Rcsd1 – capZ-interacting protein, Cavia porcellus

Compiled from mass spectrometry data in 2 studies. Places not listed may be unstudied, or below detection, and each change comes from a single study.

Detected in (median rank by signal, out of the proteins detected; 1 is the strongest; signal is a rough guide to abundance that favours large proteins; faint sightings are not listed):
- choroid [#1700 of 6700 (1 study)]

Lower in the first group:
- left ventricle free wall of guinea pig hearts | aortic constriction plus isoproterenol heart failure vs sham control | 1.4× (n=4)

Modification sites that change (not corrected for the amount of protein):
- S267 phosphorylation (XP_003468726.2): left ventricle free wall of guinea pig hearts | aortic constriction plus isoproterenol heart failure vs sham control | 1.3× higher (n=4)
- S340 phosphorylation (XP_003468726.2): left ventricle free wall of guinea pig hearts | aortic constriction plus isoproterenol heart failure vs sham control | 1.6× higher (n=4)
- T331 phosphorylation (XP_003468726.2): left ventricle free wall of guinea pig hearts | aortic constriction plus isoproterenol heart failure vs sham control | 1.5× higher (n=4)